# Tmem168, Transmembrane protein 168 in Mus musculus [Q91VX9]

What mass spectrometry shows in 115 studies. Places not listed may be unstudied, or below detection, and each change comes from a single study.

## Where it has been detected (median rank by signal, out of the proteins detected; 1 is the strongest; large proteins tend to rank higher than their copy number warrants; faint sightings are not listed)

- mini-oocytes [rank 1100 of 6000 (1 study)]
- full-grown oocytes [rank 1200 of 3200 (2 studies, 1000 to 1300)]
- 2-cell embryo [rank 1100 of 2200 (1 study)]
- oocytes [rank 1400 of 3600 (4 studies, 800 to 1700)]
- 4-cell embryo [rank 1500 of 3600 (2 studies, 960 to 2100)]
- colon epithelium (Mus musculus with Citrobacter rodentium) [rank 2100 of 6300 (1 study)]
- intestinal epithelial cells [rank 2400 of 7300 (1 study)]
- late 2-cell embryo [rank 2100 of 5200 (2 studies, 2000 to 2200)]
- 8-cell embryo [rank 1800 of 3900 (2 studies, 1300 to 2300)]
- 1-cell embryo [rank 1500 of 2500 (1 study)]
- MII oocytes [rank 2100 of 5200 (3 studies, 1100 to 2400)]
- late 1-cell embryo [rank 2300 of 5200 (2 studies, 2200 to 2300)]
- mast cells [rank 2600 of 6600 (1 study)]
- liver-recruited macrophages [rank 2200 of 4600 (1 study)]
- pancreatic islets [rank 3200 of 8400 (3 studies, 2300 to 3700)]
- morula [rank 2300 of 4300 (2 studies, 1900 to 2600)]
- muscle stem cells [rank 2900 of 6900 (1 study)]
- cancer-associated fibroblasts [rank 2600 of 5500 (1 study)]
- Hepa 1-6 cells [rank 2400 of 4500 (1 study)]
- pancreatic cancer cells [rank 3100 of 7100 (1 study)]
- brain endothelial cells [rank 3100 of 7200 (1 study)]
- RAW264.7 cells [rank 2200 of 3300 (2 studies, 1100 to 3300)]
- gonadal white adipocytes [rank 3500 of 7600 (1 study)]
- B cells [rank 3300 of 6800 (2 studies, 3200 to 3400)]
- NIH-3T3 cells [rank 3300 of 6800 (2 studies, 3000 to 3500)]
- MH22a cells [rank 3200 of 6300 (1 study)]
- nucleus pulposus [rank 2600 of 4300 (1 study)]
- activated B cells [rank 3600 of 7800 (2 studies, 2900 to 4300)]
- Th2 cells [rank 3400 of 7100 (1 study)]
- round spermatids [rank 3200 of 6100 (2 studies, 2700 to 3700)]
- γδT17 cells [rank 3200 of 6100 (1 study)]
- naive CD4+ T cells [rank 2600 of 3800 (1 study)]
- splenic red pulp macrophages [rank 3400 of 6400 (1 study)]
- activated CD4+ T cells [rank 2900 of 4600 (2 studies, 2700 to 3100)]
- macrophages [rank 3200 of 5500 (2 studies, 2800 to 3500)]
- spinal cord macrophages [rank 4000 of 8400 (1 study)]
- IMG microglial cells [rank 3900 of 7700 (2 studies, 3800 to 4000)]
- colon epithelial cells [rank 3700 of 6800 (3 studies, 2600 to 4100)]
- kidney tubules [rank 3700 of 6600 (1 study)]
- podocytes [rank 4000 of 7400 (1 study)]
- spinal cord stem cell cultures [rank 4100 of 7700 (1 study)]
- tenocytes [rank 3700 of 6200 (1 study)]
- B16-F10 cells [rank 4200 of 7400 (1 study)]
- brown adipose tissue [rank 4300 of 7900 (1 study)]
- subcutaneous adipose tissue [rank 4600 of 8700 (1 study)]
- spleen [rank 4500 of 8300 (5 studies, 3800 to 5700)]
- microglia [rank 4200 of 7200 (4 studies, 4100 to 4300)]
- cultured microglia [rank 4200 of 7000 (1 study)]
- visceral adipose tissue [rank 4700 of 8700 (1 study)]
- kidney glomerulus [rank 4700 of 8800 (1 study)]
- hepatoma cells [rank 4700 of 8600 (1 study)]
- lung [rank 4700 of 8200 (6 studies, 3700 to 5100)]
- astrocytes [rank 4300 of 6800 (2 studies, 4200 to 4300)]
- spermatogonia [rank 4400 of 7300 (1 study)]
- embryonic fibroblasts [rank 4800 of 8500 (4 studies, 3600 to 5100)]
- glomerulus [rank 4400 of 7200 (2 studies, 3500 to 5300)]
- glomeruli [rank 5200 of 9700 (1 study)]
- adipose tissue [rank 4200 of 6500 (1 study)]
- MutuDC cells [rank 4200 of 6400 (1 study)]
- liver [rank 4600 of 7400 (11 studies, middle half 3800 to 5100)]
- bone marrow-derived macrophages [rank 4400 of 6500 (3 studies, 3700 to 4500)]
- lung fibroblasts [rank 4600 of 7100 (1 study)]
- retina [rank 4700 of 7500 (2 studies, 4600 to 4900)]
- ML-1 cells [rank 4600 of 7000 (1 study)]
- colon [rank 5400 of 9400 (2 studies, 5100 to 5800)]
- kidney [rank 5000 of 7800 (4 studies, 4000 to 5700)]
- peritoneal macrophages [rank 4700 of 6800 (1 study)]
- CD8 T cells [rank 4700 of 6900 (3 studies, 1200 to 4800)]
- dorsal root ganglion [rank 5300 of 8800 (2 studies, 4700 to 6000)]
- posterior presomitic mesoderm [rank 4900 of 7400 (1 study)]
- BV-2 cells [rank 5200 of 8100 (1 study)]
- testis [rank 5400 of 8400 (1 study)]
- large intestine [rank 5100 of 7300 (1 study)]
- stomach [rank 5300 of 7700 (1 study)]
- thoracic aorta [rank 5400 of 7900 (1 study)]
- somites [rank 5400 of 7800 (1 study)]
- intestine [rank 5500 of 8000 (1 study)]
- primary neurons [rank 6000 of 9200 (1 study)]
- MIN6 cells [rank 5800 of 8300 (1 study)]
- brain [rank 7400 of 11000 (1 study)]

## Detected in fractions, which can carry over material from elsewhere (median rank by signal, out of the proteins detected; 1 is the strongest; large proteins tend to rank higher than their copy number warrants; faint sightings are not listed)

- bone marrow, membranes [rank 2600 of 8900 (1 study)]

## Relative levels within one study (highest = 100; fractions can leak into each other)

- 4-cell embryo 100, late 2-cell embryo 94, 8-cell embryo 91, late 1-cell embryo 89, down to blastocyst 27
- kidney 100, liver 58, brain 41

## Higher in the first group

- Compound 27 Elovl1 inhibitor (7 days) vs vehicle [membrane fraction of bone marrow cells from INR leukemic mice co-cultured with bone marrow endothelial cells]: 1.8-fold (n=3)
- CYLD-deficient vs wild-type, day 3 of reprogramming [mouse embryonic fibroblasts and early iPSC colonies during reprogramming with Yamanaka factors]: 1.7-fold (n=3)
- CYLD-deficient vs wild-type, day 4 of reprogramming [mouse embryonic fibroblasts and early iPSC colonies during reprogramming with Yamanaka factors]: 1.8-fold (n=3)
- Slc33a1 knockout with empty vector vs Slc33a1 cDNA add-back [Slc33a1 knockout KPK mouse lung cancer cells]: 1.6-fold (n=3)
- hepatocyte-specific Atg7 knockout vs control [cytoplasmic fraction of livers from 3-month-old C57BL/6 mice]: 2.3-fold
- hepatocyte Atg7 knockout with p62 S351A vs control [cytoplasmic fraction of livers from 3-month-old C57BL/6 mice]: 2.3-fold
- hepatocyte Atg7 knockout with p62 T352A vs control [cytoplasmic fraction of livers from 3-month-old C57BL/6 mice]: 2.2-fold
- C26 tumour-bearing cachexia vs PBS control, both vehicle-treated [liver of adult male CD2F1 mice]: 1.6-fold (n=4)
- IgE, IL-4 and IL-33 vs untreated [cultured primary mouse mast cells]: 1.6-fold (n=4)
- APP NL-G-F knock-in vs wild type, 12 months old [CD11b-positive microglia isolated from cerebrum of mice]: 1.9-fold (n=3)
- CpG vs mock [MutuDC dendritic cell line from mouse]: 1.7-fold (n=3)
- bafilomycin A1 vs mock [MutuDC dendritic cell line from mouse]: 1.9-fold (n=3)
- cerulein-induced acute pancreatitis vs sham [pancreas of mice]: 1.6-fold (n=6)
- zygotene vs leptotene spermatocytes [sorted male germ cells from mouse testis]: 5.8-fold (n=3)
- early pachytene vs zygotene spermatocytes [sorted male germ cells from mouse testis]: 1.7-fold (n=3)
- 4 weeks vs 1 week of age [spleen of C57BL/6J mice]: 1.8-fold (n=10)
- hypoxia vs normoxia, wild type [murine T cells]: 1.9-fold (n=4)

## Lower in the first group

- blastocyst vs full-grown oocyte [blastocysts from C57BL/6J female x PWK/PhJ male mice, cultured in vitro from 8-cell embryos vs full-grown oocytes of C57BL/6J female mice]: quantified only in Full-grown oocyte (n=2)
- Neisseria OMVs (50 µg/mL, 24 h) vs PBS [mouse macrophages in culture]: 1.6-fold (n=3)
- 14-week-old vs 4-week-old females [sciatic nerve of C57BL/6J mice]: 1.8-fold (n=3)

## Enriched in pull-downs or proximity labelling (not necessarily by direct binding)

- PSD95 intrabody-TurboID vs control TurboID, AppNL-G-F mice, 1 month [biotinylated proteins captured from hippocampal CA1 pyramidal neurons of mice]: quantified only in APP 1m PSD95 (n=4)
- hydroxylamine-treated vs no-hydroxylamine control, untreated cells [acyl-biotin exchange pull-downs from immortalized mouse bone marrow-derived macrophages]: quantified only in untreated HA+ (n=3)
- hydroxylamine-treated vs no-hydroxylamine control, LPS-stimulated cells [acyl-biotin exchange pull-downs from immortalized mouse bone marrow-derived macrophages]: quantified only in LPS HA+ (n=3)
- LysoTag (L+) lysosome IP vs control (L-) IP [lysosome immunoprecipitates from liver of adult mice]: 44-fold (n=3)

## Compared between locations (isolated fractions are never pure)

- kidney vs brain [Mus musculus]: 2.4-fold higher (n=2)
- pDC vs cDC1 [Mus musculus]: 5-fold higher (n=4)

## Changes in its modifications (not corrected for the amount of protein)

- Y563 phosphotyrosine (Q91VX9): Fgfr2 lacking exon 18 vs full-length Fgfr2 [mouse NMuMG mammary epithelial cells stably expressing the indicated construct]: 1.7-fold lower (n=3)